# SUN1 (Sad1 and UNC84 domain containing 1) in Sus scrofa [A0A287APF8]

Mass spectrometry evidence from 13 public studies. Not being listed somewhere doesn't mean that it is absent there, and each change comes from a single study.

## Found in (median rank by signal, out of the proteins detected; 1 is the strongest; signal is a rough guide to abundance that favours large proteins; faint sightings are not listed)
* granulosa cells: #970 of 3700 (2 studies, 590 to 1400)
* ileum: #1100 of 3300 (1 study)
* endometrium: #1600 of 5100 (1 study)
* jejunum: #1300 of 3500 (1 study)
* longissimus dorsi muscle: #1600 of 5100 (1 study)
* distal colon: #1300 of 3200 (1 study)
* anterior pituitary cells: #2000 of 6400 (1 study)
* pancreatic ductal organoids: #2400 of 8300 (1 study)
* proximal colon: #1600 of 3500 (1 study)
* heart left ventricle: #1700 of 3500 (1 study)
* right ventricle: #2200 of 5000 (1 study)
* lung: #2600 of 6100 (1 study)
* left atrium: #2500 of 5200 (1 study)
* left ventricle: #2400 of 5000 (1 study)
* right atrium: #2600 of 5200 (1 study)
* lung: #2500 of 4600 (1 study)
* pancreas: #3200 of 6500 (2 studies, 2900 to 3400)